# golg-5, Golgin-84 in Caenorhabditis elegans

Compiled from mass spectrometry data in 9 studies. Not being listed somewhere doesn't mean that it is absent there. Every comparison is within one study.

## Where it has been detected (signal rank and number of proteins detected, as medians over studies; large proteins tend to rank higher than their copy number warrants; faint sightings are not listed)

  young adult: no. 3100 of 5200 (2 studies, 2800 to 3300)
  whole organism: no. 3000 of 4500 (1 study)
  whole body: no. 3300 of 5300 (1 study)
  whole animal: no. 3400 of 5000 (3 studies, 2800 to 4000)
  L4 larva: no. 3900 of 6000 (1 study)

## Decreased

  cisplatin (300 ug/ml, 6 h) vs untreated, in 1-day-old adult Caenorhabditis elegans wild-type worms: 1.5× (n=4)

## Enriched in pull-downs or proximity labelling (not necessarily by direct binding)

  DAF-16::TurboID pull-down vs control line pull-down, wild-type background, in streptavidin pull-downs of biotinylated proteins from whole Caenorhabditis elegans animals: 43× (n=3)
  TurboID::PRG-1 pull-down vs TurboID::PIE-1 3'UTR control, in TurboID proximity-labelling pull-downs from adult Caenorhabditis elegans: 7.3× (n=3)